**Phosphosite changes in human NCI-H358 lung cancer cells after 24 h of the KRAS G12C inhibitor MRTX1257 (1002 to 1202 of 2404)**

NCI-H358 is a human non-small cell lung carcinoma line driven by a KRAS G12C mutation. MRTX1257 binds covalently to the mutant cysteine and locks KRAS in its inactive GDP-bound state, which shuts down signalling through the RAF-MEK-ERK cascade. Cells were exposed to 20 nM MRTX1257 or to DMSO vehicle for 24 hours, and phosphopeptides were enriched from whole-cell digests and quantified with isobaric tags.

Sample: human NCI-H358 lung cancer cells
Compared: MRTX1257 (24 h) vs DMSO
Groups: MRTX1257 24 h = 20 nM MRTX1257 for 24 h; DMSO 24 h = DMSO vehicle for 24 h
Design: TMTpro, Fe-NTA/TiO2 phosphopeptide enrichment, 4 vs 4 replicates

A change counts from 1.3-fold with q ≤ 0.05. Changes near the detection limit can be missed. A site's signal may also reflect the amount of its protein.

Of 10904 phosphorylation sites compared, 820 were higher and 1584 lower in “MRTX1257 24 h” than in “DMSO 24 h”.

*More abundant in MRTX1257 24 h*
gene	residue	protein id	fold change	replicates agreeing
EIF6	S243	P56537	1.4×	4/4
DCP1B	S147	Q8IZD4	1.4×	4/4
HMGN3	S6	Q15651	1.4×	4/4
DMTN	S289	Q08495	1.4×	4/4
PTPN3	S359	P26045	1.4×	4/4
MAP2	S285	P11137	1.4×	4/4
RAI1	S921	Q7Z5J4	1.4×	4/4
WIZ	S1017	O95785	1.4×	4/4
MTFR1L	S238	Q9H019	1.4×	4/4
NFRKB	S226	Q6P4R8	1.4×	4/4
HECTD1	S1571	Q9ULT8	1.4×	4/4
KMT2D	S3130	O14686	1.4×	4/4
ENAH	T489	Q8N8S7	1.4×	4/4
TP53BP1	S580	Q12888	1.4×	4/4
AHDC1	S1064	Q5TGY3	1.4×	4/4
SCAF11	S818	Q99590	1.4×	4/4
PCF11	S1520	O94913	1.4×	4/4
ATRX	S634	P46100	1.4×	4/4
CIC	S1609	Q96RK0	1.4×	4/4
MAP2	T1649	P11137	1.4×	4/4
TRIM24	S209	O15164	1.4×	4/4
CAMSAP3	S431	Q9P1Y5	1.4×	4/4
MICALL2	S649	Q8IY33	1.4×	4/4
ELF1	S187	P32519	1.4×	4/4
AJM1	S484	C9J069	1.4×	4/4
NELFA	S363	Q9H3P2	1.4×	4/4
SRRM2	T848	Q9UQ35	1.4×	4/4
TTC33	S197	Q6PID6	1.4×	4/4
TTC7A	T653	Q9ULT0	1.4×	4/4
PHF3	S1722	Q92576	1.4×	4/4
ARIH1	S517	Q9Y4X5	1.4×	4/4
ADD1	S465	P35611	1.4×	4/4
THRAP3	S939	Q9Y2W1	1.4×	4/4
NCOR1	S1263	O75376	1.4×	4/4
NCOA5	S9	Q9HCD5	1.4×	4/4
BCL9	S278	O00512	1.4×	4/4
RASAL2	S736	Q9UJF2	1.4×	4/4
PRKCD	S645	Q05655	1.4×	4/4
CGN	S137	Q9P2M7	1.4×	4/4
ARHGEF11	S1155	O15085	1.4×	4/4
BOLA1	S81	Q9Y3E2	1.4×	4/4
PAK1	S223	Q13153	1.4×	4/4
GSE1	S909	Q14687	1.4×	4/4
TP53RK	T8	Q96S44	1.4×	4/4
MAP1A	S2019	P78559	1.4×	4/4
PEAK1	S1217	Q9H792	1.4×	4/4
SCAF11	S816	Q99590	1.4×	4/4
DDX39A	S183	O00148	1.4×	4/4
TRIM3	S7	O75382	1.4×	4/4
CRIP1	T75	P50238	1.4×	4/4
CHD4	T703	Q14839	1.4×	4/4
BOD1L1	S2986	Q8NFC6	1.4×	4/4
GRHL2	T211	Q6ISB3	1.4×	4/4
NCOR1	S999	O75376	1.4×	4/4
C6orf132	S1011	Q5T0Z8	1.4×	4/4
RALBP1	S463	Q15311	1.4×	4/4
SRSF2	S191	Q01130	1.4×	4/4
NHSL3	S979	Q9P206	1.4×	4/4
PCBP2	S189	Q15366	1.4×	4/4
DNAJB2	S313	P25686	1.4×	4/4
PLEC	S4396	Q15149	1.4×	4/4
LIMCH1	S231	Q9UPQ0	1.4×	4/4
CCAR2	S569	Q8N163	1.4×	4/4
DENND4C	S1252	Q5VZ89	1.4×	4/4
TTC7A	S647	Q9ULT0	1.4×	4/4
REPIN1	S329	Q9BWE0	1.4×	4/4
AHNAK	S5782	Q09666	1.4×	4/4
KLF13	S162	Q9Y2Y9	1.4×	4/4
AGFG1	T177	P52594	1.4×	4/4
LZTS2	S175	Q9BRK4	1.4×	4/4
RAI1	S1133	Q7Z5J4	1.4×	4/4
RARS1	S38	P54136	1.4×	4/4
IKZF2	S433	Q9UKS7	1.4×	4/4
TSC22D4	S123	Q9Y3Q8	1.4×	4/4
OSBPL7	S272	Q9BZF2	1.4×	4/4
PTPN3	S425	P26045	1.4×	4/4
PCDH7	S1011	O60245	1.4×	4/4
CLASRP	S456	Q8N2M8	1.4×	4/4
GRB7	S81	Q14451	1.4×	4/4
ARID1A	S1195	O14497	1.4×	4/4
RBBP6	S873	Q7Z6E9	1.4×	4/4
GIGYF1	S230	O75420	1.4×	4/4
UBN2	T252	Q6ZU65	1.4×	4/4
PCDH1	S984	Q08174	1.4×	4/4
KIF13A	S1698	Q9H1H9	1.4×	4/4
ZNF687	S271	Q8N1G0	1.4×	4/4
MAST4	S1860	O15021	1.4×	4/4
RFX1	S120	P22670	1.4×	4/4
TTYH3	S496	Q9C0H2	1.4×	4/4
PAPOLG	S648	Q9BWT3	1.4×	4/4
SCAF11	S796	Q99590	1.4×	4/4
NUCKS1	S54	Q9H1E3	1.4×	4/4
PEAK1	T1151	Q9H792	1.4×	4/4
VCL	S721	P18206	1.4×	4/4
NFIB	S328	O00712	1.4×	4/4
PHLDB1	S971	Q86UU1	1.4×	4/4
PIK3R4	S813	Q99570	1.4×	4/4
ZNF324	S129	O75467	1.4×	4/4
TBC1D15	S675	Q8TC07	1.4×	4/4
OCIAD1	S108	Q9NX40	1.4×	4/4
SRRM2	S1987	Q9UQ35	1.4×	4/4

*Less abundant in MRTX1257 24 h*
symbol	site	accession	fold change	replicates agreeing
PDS5A	T1208	Q29RF7	1.9×	4/4
MSL3	S367	Q8N5Y2	1.9×	4/4
EI24	S326	O14681	1.9×	4/4
XRCC1	S241	P18887	1.9×	4/4
MSL2	S447	Q9HCI7	1.9×	4/4
NFATC2IP	S173	Q8NCF5	1.9×	4/4
IRS2	S1176	Q9Y4H2	1.9×	4/4
AKT1S1	T246	Q96B36	1.9×	4/4
LMNB1	S23	P20700	1.9×	4/4
FHOD1	S357	Q9Y613	1.9×	4/4
PALM2AKAP2	S979	Q9Y2D5	1.9×	4/4
ATG2A	S1327	Q2TAZ0	1.9×	4/4
NPM1	T199	P06748	1.9×	4/4
PALM2AKAP2	S624	Q9Y2D5	1.9×	4/4
FAM83H	S588	Q6ZRV2	1.9×	4/4
RAD51AP1	S294	Q96B01	1.9×	4/4
AP3D1	S658	O14617	1.9×	4/4
TCOF1	S582	Q13428	1.9×	4/4
SLC1A5	S9	Q15758	1.9×	4/4
SEC14L1	T234	Q92503	1.9×	4/4
MGA	S2921	Q8IWI9	1.9×	4/4
KIAA1671	S1019	Q9BY89	1.9×	4/4
ARHGEF12	S1288	Q9NZN5	1.9×	4/4
TUT1	S133	Q9H6E5	1.9×	4/4
KIAA1671	S465	Q9BY89	1.9×	4/4
MAP7D1	S70	Q3KQU3	1.9×	4/4
PALM2AKAP2	S606	Q9Y2D5	1.9×	4/4
TCOF1	T249	Q13428	1.9×	4/4
MEPCE	S254	Q7L2J0	1.9×	4/4
ANKHD1	S1670	Q8IWZ3	1.9×	4/4
HECTD1	S357	Q9ULT8	1.9×	4/4
RRM2	T33	P31350	1.9×	4/4
DYNC1H1	S4370	Q14204	1.9×	4/4
SERBP1	S197	Q8NC51	1.9×	4/4
PHF20	S488	Q9BVI0	1.9×	4/4
MTCL2	S1637	O94964	1.8×	4/4
REXO4	S15	Q9GZR2	1.8×	4/4
NSD2	T544	O96028	1.8×	4/4
TJP1	T354	Q07157	1.8×	4/4
PUS3	T466	Q9BZE2	1.8×	4/4
CTTN	S418	Q14247	1.8×	4/4
TFAP4	S124	Q01664	1.8×	4/4
SBNO1	S1062	A3KN83	1.8×	4/4
RSBN1	S81	Q5VWQ0	1.8×	4/4
COIL	T456	P38432	1.8×	4/4
MCM4	T23	P33991	1.8×	4/4
CAST	S366	P20810	1.8×	4/4
LIG3	S210	P49916	1.8×	4/4
HMGXB4	S497	Q9UGU5	1.8×	4/4
ZNF335	S976	Q9H4Z2	1.8×	4/4
ZNF516	S116	Q92618	1.8×	4/4
ORC2	T116	Q13416	1.8×	4/4
MAPK6	S189	Q16659	1.8×	4/4
LIG1	S51	P18858	1.8×	4/4
CSPP1	S459	Q1MSJ5	1.8×	4/4
TCEANC2	S14	Q96MN5	1.8×	4/4
ZFAND3	S109	Q9H8U3	1.8×	4/4
H1-5	S18	P16401	1.8×	4/4
PXN	S106	P49023	1.8×	4/4
NCOR2	S956	Q9Y618	1.8×	4/4
IMUP	S29	Q9GZP8	1.8×	4/4
ASXL2	S562	Q76L83	1.8×	4/4
SRRM2	S974	Q9UQ35	1.8×	4/4
RAI1	T1297	Q7Z5J4	1.8×	4/4
KIF18B	S682	Q86Y91	1.8×	4/4
RAD51AP1	S241	Q96B01	1.8×	4/4
PHIP	S911	Q8WWQ0	1.8×	4/4
AKAP13	S2709	Q12802	1.8×	4/4
ARHGEF2	S645	Q92974	1.8×	4/4
WDCP	S468	Q9H6R7	1.8×	4/4
OFD1	S686	O75665	1.8×	4/4
CRTC2	S433	Q53ET0	1.8×	4/4
TBC1D5	S554	Q92609	1.8×	4/4
MAP4	S696	P27816	1.8×	4/4
NUP153	S687	P49790	1.8×	4/4
PTPN1	S295	P18031	1.8×	4/4
CDCA2	S936	Q69YH5	1.8×	4/4
RBL2	T1097	Q08999	1.8×	4/4
STRN4	T377	Q9NRL3	1.8×	4/4
MYBL2	T266	P10244	1.8×	4/4
BRPF1	T145	P55201	1.8×	4/4
NOP14	S96	P78316	1.8×	4/4
NASP	S726	P49321	1.8×	4/4
CRYBG1	S892	Q9Y4K1	1.8×	4/4
ZNF318	S527	Q5VUA4	1.8×	4/4
H1-10	S31	Q92522	1.8×	4/4
MYBL2	T487	P10244	1.8×	4/4
MORC2	T733	Q9Y6X9	1.8×	4/4
DOCK7	S432	Q96N67	1.8×	4/4
TPR	T1677	P12270	1.8×	4/4
THRAP3	T874	Q9Y2W1	1.8×	4/4
TRIO	S2492	O75962	1.8×	4/4
DNMT1	S127	P26358	1.8×	4/4
RESF1	S1358	Q9HCM1	1.8×	4/4
SAMD4B	S271	Q5PRF9	1.8×	4/4
ZNF622	S143	Q969S3	1.8×	4/4
PHF2	S1056	O75151	1.8×	4/4
TCOF1	S583	Q13428	1.8×	4/4
OSBPL3	S265	Q9H4L5	1.8×	4/4
ERCC6L	Y949	Q2NKX8	1.8×	4/4